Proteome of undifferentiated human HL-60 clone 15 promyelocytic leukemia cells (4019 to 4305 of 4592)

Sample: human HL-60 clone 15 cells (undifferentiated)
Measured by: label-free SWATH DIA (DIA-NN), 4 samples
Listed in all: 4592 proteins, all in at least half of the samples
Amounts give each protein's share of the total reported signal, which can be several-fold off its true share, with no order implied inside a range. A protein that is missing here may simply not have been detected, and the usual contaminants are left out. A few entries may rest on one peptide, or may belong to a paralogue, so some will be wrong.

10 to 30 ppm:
gene	protein
ADAM17	Disintegrin and metalloproteinase domain-containing protein 17
AGO1	Protein argonaute-1
AGO2/AGO1	Protein argonaute-2
AGTPBP1	Cytosolic carboxypeptidase 1
AKAP17A	A-kinase anchor protein 17A
APLP2	Amyloid beta precursor like protein 2
APOC2	Apolipoprotein C-II
ARHGAP26	Rho GTPase-activating protein 26
ARID4A	AT-rich interactive domain-containing protein 4A
ARIH2	E3 ubiquitin-protein ligase ARIH2
ASMTL	Probable bifunctional dTTP/UTP pyrophosphatase/methyltransferase protein
ATG4B	Cysteine protease ATG4B
BCAP29	B-cell receptor-associated protein 29
CARD9	Caspase recruitment domain-containing protein 9
CASP6	Caspase-6
CC2D1B	Coiled-coil and C2 domain-containing protein 1B
CCZ1B/CCZ1	Vacuolar fusion protein CCZ1 homolog B
CD99	CD99 antigen
CERT1	Ceramide transfer protein
CFAP298	Cilia- and flagella-associated protein 298
CHEK1	Serine/threonine-protein kinase Chk1
CLEC12A	C-type lectin domain family 12 member A
COG1	Conserved oligomeric Golgi complex subunit 1
COG8	Conserved oligomeric Golgi complex subunit 8
COMMD10	COMM domain-containing protein 10
CTSH	Pro-cathepsin H
CYB561D2	Transmembrane reductase CYB561D2
DCAKD	Dephospho-CoA kinase domain-containing protein
DCTN6	Dynactin subunit 6
DDB2	DNA damage-binding protein 2
DECR2	Peroxisomal 2,4-dienoyl-CoA reductase [(3E)-enoyl-CoA-producing]
DNAJC17	DnaJ homolog subfamily C member 17
DOK1	Docking protein 1
DPH5	Diphthine methyl ester synthase
DYNLT1	Dynein light chain Tctex-type 1
EEA1	Early endosome antigen 1
EHBP1L1	EH domain-binding protein 1-like protein 1
EIF2D	Eukaryotic translation initiation factor 2D
ELP6	Elongator complex protein 6
ERAP1	Endoplasmic reticulum aminopeptidase 1
ERCC5	DNA excision repair protein ERCC-5
FANCD2	Fanconi anemia group D2 protein
FCGR1A	High affinity immunoglobulin gamma Fc receptor I
FHL1	Four and a half LIM domains protein 1
GALNT3	Polypeptide N-acetylgalactosaminyltransferase 3
GFOD1	Glucose-fructose oxidoreductase domain-containing protein 1
GINS3	DNA replication complex GINS protein PSF3
GLT8D1	Glycosyltransferase 8 domain-containing protein 1
GNG2	Guanine nucleotide-binding protein G(I)/G(S)/G(O) subunit gamma-2
GOSR1	Golgi SNAP receptor complex member 1
GPAT3	Glycerol-3-phosphate acyltransferase 3
GTPBP2	GTP-binding protein 2
GUK1	Guanylate kinase
H2AC20/H2AC18	Histone H2A type 2-C
H6PD	GDH/6PGL endoplasmic bifunctional protein
HK1	Hexokinase-1
IL2RG	Cytokine receptor common subunit gamma
INTS5	Integrator complex subunit 5
IRAK3	Interleukin-1 receptor-associated kinase 3
IRF2BP1	Interferon regulatory factor 2-binding protein 1
ISCA2	Iron-sulfur cluster assembly 2 homolog, mitochondrial
ITIH2	Inter-alpha-trypsin inhibitor heavy chain H2
KATNA1	Katanin p60 ATPase-containing subunit A1
KDM4A	Lysine-specific demethylase 4A
L3HYPDH	Trans-3-hydroxy-L-proline dehydratase
LACTB	Serine beta-lactamase-like protein LACTB, mitochondrial
LRP1	Prolow-density lipoprotein receptor-related protein 1
LRRFIP2	Leucine-rich repeat flightless-interacting protein 2
LZTS1	Leucine zipper putative tumor suppressor 1
MACF1	Microtubule-actin cross-linking factor 1, isoforms 1/2/3/4/5
MACROH2A2	Core histone macro-H2A.2
MAP7D1	MAP7 domain-containing protein 1
MFN2	Mitofusin-2
MGAT1	Alpha-1,3-mannosyl-glycoprotein 2-beta-N-acetylglucosaminyltransferase
Mgu	Uroporphyrinogen-III synthase
MICU2	Calcium uptake protein 2, mitochondrial
MLKL	Mixed lineage kinase domain-like protein
MORC2	ATPase MORC2
MRPL10	Large ribosomal subunit protein uL10m
MSI2	RNA-binding protein Musashi homolog 2
MZT2B	Mitotic-spindle organizing protein 2B
NAA20	N-alpha-acetyltransferase 20
NAXD	ATP-dependent (S)-NAD(P)H-hydrate dehydratase
NCK2	Cytoplasmic protein NCK2
NECAP1	Adaptin ear-binding coat-associated protein 1
NFU1	NFU1 iron-sulfur cluster scaffold homolog, mitochondrial
NFXL1	NF-X1-type zinc finger protein NFXL1
NHLRC3	NHL repeat-containing protein 3
NR3C1	Glucocorticoid receptor
NUCB1	Nucleobindin-1
NUDT16/NUDT16L1	U8 snoRNA-decapping enzyme
NUDT16L1	Tudor-interacting repair regulator protein
NUDT9	ADP-ribose pyrophosphatase, mitochondrial
P2RX4	P2X purinoceptor 4
PAN3	PAN2-PAN3 deadenylation complex subunit PAN3
PDPR	Pyruvate dehydrogenase phosphatase regulatory subunit, mitochondrial
PITPNA	Phosphatidylinositol transfer protein alpha isoform
POU2F1	POU domain, class 2, transcription factor 1
PPP1R18	Phostensin
PPP2R5A	Serine/threonine-protein phosphatase 2A 56 kDa regulatory subunit alpha isoform
PPP6R2	Serine/threonine-protein phosphatase 6 regulatory subunit 2
PRNP	Major prion protein
PRRC2A	Protein PRRC2A
PRX	Periaxin
PTGR1	Prostaglandin reductase 1
PTMS	Parathymosin
PUM1/PUM2	Pumilio homolog 1
RAB33A/RAB33B	Ras-related protein Rab-33A
RABIF	Guanine nucleotide exchange factor MSS4
RANBP10	Ran-binding protein 10
RBM24/RBM38	RNA-binding protein 24
RFLNB	Refilin-B
RGPD3/RGPD4	RanBP2-like and GRIP domain-containing protein 3
RNF113A	E3 ubiquitin-protein ligase RNF113A
RNF31	E3 ubiquitin-protein ligase RNF31
RPF1	Ribosome production factor 1
RPUSD2	Pseudouridylate synthase RPUSD2
RREB1	Ras-responsive element-binding protein 1
RSF1	Remodeling and spacing factor 1
SCLY	Selenocysteine lyase
SCML2	Sex comb on midleg-like protein 2
SDHC	Succinate dehydrogenase cytochrome b560 subunit, mitochondrial
SEPSECS	O-phosphoseryl-tRNA(Sec) selenium transferase
SERPINF2	Alpha-2-antiplasmin
SFSWAP	Splicing factor, suppressor of white-apricot homolog
SH3GLB2	Endophilin-B2
SHC1	SHC-transforming protein 1
SIRT2	NAD-dependent protein deacetylase sirtuin-2
SKIC2	Superkiller complex protein 2
SLC15A4	Solute carrier family 15 member 4
SLC17A5	Sialin
SLC30A1	Proton-coupled zinc antiporter SLC30A1
SLX9	Ribosome biogenesis protein SLX9 homolog
SMAP1	Stromal membrane-associated protein 1
SOWAHD	Ankyrin repeat domain-containing protein SOWAHD
SRBD1	S1 RNA-binding domain-containing protein 1
STAM2/STAM	Signal transducing adapter molecule 2
STARD3	StAR-related lipid transfer protein 3
STAT2	Signal transducer and activator of transcription 2
STEEP1	STING ER exit protein
STK11IP	Serine/threonine-protein kinase 11-interacting protein
STX6	Syntaxin-6
SUGP1	SURP and G-patch domain-containing protein 1
TAP2	Antigen peptide transporter 2
TBXAS1	Thromboxane-A synthase
THG1L	Probable tRNA(His) guanylyltransferase
TMEM192	Transmembrane protein 192
TMEM245	Transmembrane protein 245
TNFRSF1B	Tumor necrosis factor receptor superfamily member 1B
TRADD	Tumor necrosis factor receptor type 1-associated DEATH domain protein
TRAPPC10	Trafficking protein particle complex subunit 10
TRAPPC8	Trafficking protein particle complex subunit 8
TTC38	Tetratricopeptide repeat protein 38
TTI1	TELO2-interacting protein 1 homolog
UBE2F	NEDD8-conjugating enzyme UBE2F
UBE2G1	Ubiquitin-conjugating enzyme E2 G1
UBE2H	Ubiquitin-conjugating enzyme E2 H
UBXN6	UBX domain-containing protein 6
UCKL1	Uridine-cytidine kinase-like 1
USE1	Vesicle transport protein USE1
USP19	Ubiquitin carboxyl-terminal hydrolase 19
VIRMA	Protein virilizer homolog
VNN2	Pantetheine hydrolase VNN2
VPS13C	Intermembrane lipid transfer protein VPS13C
WBP4	WW domain-binding protein 4
XRN1	5'-3' exoribonuclease 1
ZNF22	Zinc finger protein 22
ZNF24	Zinc finger protein 24
ZWILCH	Protein zwilch homolog

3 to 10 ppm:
gene_name	protein
ABHD11	sn-1-specific diacylglycerol lipase ABHD11
ACTG2	Actin, gamma-enteric smooth muscle
ALOX15	Polyunsaturated fatty acid lipoxygenase ALOX15
AMDHD2	N-acetylglucosamine-6-phosphate deacetylase
ANKMY2	Ankyrin repeat and MYND domain-containing protein 2
ANO6	Anoctamin-6
APOB	Apolipoprotein B-100
ASAP2/ASAP1	Arf-GAP with SH3 domain, ANK repeat and PH domain-containing protein 2
ASPH	Aspartyl/asparaginyl beta-hydroxylase
ATG16L1	Autophagy-related protein 16-1
BAG4	BAG family molecular chaperone regulator 4
BAK1	Bcl-2 homologous antagonist/killer
BSDC1	BSD domain-containing protein 1
CARD16	Caspase recruitment domain-containing protein 16
CCDC51	Mitochondrial potassium channel
CDCA5	Sororin
CDKL5/PRKD2	Cyclin-dependent kinase-like 5
CNNM3	Metal transporter CNNM3
CRYZL1	Quinone oxidoreductase-like protein 1
CSGALNACT2	Chondroitin sulfate N-acetylgalactosaminyltransferase 2
CUX1	Homeobox protein cut-like 1
CWC22	Pre-mRNA-splicing factor CWC22 homolog
DAXX	Death domain-associated protein 6
DCTD	Deoxycytidylate deaminase
DNM3	Dynamin-3
DTD1	D-aminoacyl-tRNA deacylase 1
DUSP12	Dual specificity protein phosphatase 12
DYM	Dymeclin
EGFR	Epidermal growth factor receptor
FHIP2A	FHF complex subunit HOOK interacting protein 2A
FSCN1	Fascin
FYCO1	FYVE and coiled-coil domain-containing protein 1
GABARAPL2	Gamma-aminobutyric acid receptor-associated protein-like 2
GALC	Galactocerebrosidase
GDF10	Growth/differentiation factor 10
GGA3	ADP-ribosylation factor-binding protein GGA3
GLTP	Glycolipid transfer protein
GNPNAT1	Glucosamine 6-phosphate N-acetyltransferase
GRK6	G protein-coupled receptor kinase 6
HIP1R	Huntingtin-interacting protein 1-related protein
ICAM1	Intercellular adhesion molecule 1
IFI16	Gamma-interferon-inducible protein 16
ING4	Inhibitor of growth protein 4
ITPK1	Inositol-tetrakisphosphate 1-kinase
ITPRIP	Inositol 1,4,5-trisphosphate receptor-interacting protein
LDLRAP1	Low density lipoprotein receptor adapter protein 1
MADD	MAP kinase-activating death domain protein
MAP4K2	Mitogen-activated protein kinase kinase kinase kinase 2
MIF4GD	MIF4G domain-containing protein
MIPEP	Mitochondrial intermediate peptidase
MON2	Protein MON2 homolog
MRPL51	Large ribosomal subunit protein mL51
MRPS14	Small ribosomal subunit protein uS14m
MTMR3	Phosphatidylinositol-3,5-bisphosphate 3-phosphatase MTMR3
MTMR6	Phosphatidylinositol-3,5-bisphosphate 3-phosphatase MTMR6
NAA30	N-alpha-acetyltransferase 30
NARF	Nuclear prelamin A recognition factor
NFKBIB	NF-kappa-B inhibitor beta
NKIRAS2	NF-kappa-B inhibitor-interacting Ras-like protein 2
NOSIP	Nitric oxide synthase-interacting protein
NRM	Nurim
NT5C3A	Cytosolic 5'-nucleotidase 3A
ORC3	Origin recognition complex subunit 3
OSBPL11	Oxysterol-binding protein-related protein 11
PARG	Poly(ADP-ribose) glycohydrolase
PEA15	Astrocytic phosphoprotein PEA-15
PITPNM1	Membrane-associated phosphatidylinositol transfer protein 1
PPOX	Protoporphyrinogen oxidase
PPP1R21	Protein phosphatase 1 regulatory subunit 21
PRKAB1	5'-AMP-activated protein kinase subunit beta-1
PRKACB	cAMP-dependent protein kinase catalytic subunit beta
PUDP	Pseudouridine-5'-phosphatase
RALGAPB	Ral GTPase-activating protein subunit beta
RAPGEF1	Rap guanine nucleotide exchange factor 1
RBM19	Probable RNA-binding protein 19
RILPL2	RILP-like protein 2
RPRD2	Regulation of nuclear pre-mRNA domain-containing protein 2
RUNX3/RUNX2	Runt-related transcription factor 3
SAMD9	Sterile alpha motif domain-containing protein 9
SBF1	Myotubularin-related protein 5
SCRN3	Secernin-3
SHPK	Sedoheptulokinase
SIVA1	Apoptosis regulatory protein Siva
SKIC3	Superkiller complex protein 3
SLC10A7	Sodium/bile acid cotransporter 7
SLC27A4	Long-chain fatty acid transport protein 4
SLC44A2	Choline transporter-like protein 2
SMC5	Structural maintenance of chromosomes protein 5
SMYD5	Protein-lysine N-trimethyltransferase SMYD5
SPAST	Spastin
SRCAP	Helicase SRCAP
STBD1	Starch-binding domain-containing protein 1
STK35	Serine/threonine-protein kinase 35
STK38	Serine/threonine-protein kinase 38
STK39	STE20/SPS1-related proline-alanine-rich protein kinase
TACC1	Transforming acidic coiled-coil-containing protein 1
TBC1D1	TBC1 domain family member 1
TELO2	Telomere length regulation protein TEL2 homolog
TMC6	Transmembrane channel-like protein 6
TMEM154	Transmembrane protein 154
TMEM223	Transmembrane protein 223
TMEM63A	Mechanosensitive cation channel TMEM63A
TONSL	Tonsoku-like protein
TTC19	Tetratricopeptide repeat protein 19, mitochondrial
TTI2	TELO2-interacting protein 2
UBE2R2	Ubiquitin-conjugating enzyme E2 R2
UNK	RING finger protein unkempt homolog
USP11/USP4/USP15	Ubiquitin carboxyl-terminal hydrolase 11
USP3	Ubiquitin carboxyl-terminal hydrolase 3
VPS13A	Intermembrane lipid transfer protein VPS13A
VPS8	Vacuolar protein sorting-associated protein 8 homolog
VTI1B	Vesicle transport through interaction with t-SNAREs homolog 1B
WDFY4	WD repeat- and FYVE domain-containing protein 4
WDR45B	WD repeat domain phosphoinositide-interacting protein 3
ZC3H13	Zinc finger CCCH domain-containing protein 13
ZMYM3	Zinc finger MYM-type protein 3
ZNF592	Zinc finger protein 592
ZNF609	Zinc finger protein 609